SAUSA300_1570 – Peptidase, U32 family, Staphylococcus aureus [A0A0H2XFF2]

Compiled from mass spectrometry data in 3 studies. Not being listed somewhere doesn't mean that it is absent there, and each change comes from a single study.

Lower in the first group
• Staphylococcus aureus USA300 LAC wild-type cells grown in TSB; 500 µM 2,2-dipyridyl (6 h) vs untreated: quantified only in untreated (n=3)
• Staphylococcus aureus USA300 Lac (JE2) cells; 6 µM L15 (5 h) vs DMSO: 2.4-fold (n=4)
• cells of Staphylococcus aureus USA300 LAC grown in TSB; 6 h vs 3 h of growth: 2.7-fold (n=4)
• cells of Staphylococcus aureus USA300 LAC grown in TSB; 16 h vs 3 h of growth: 5.7-fold (n=4)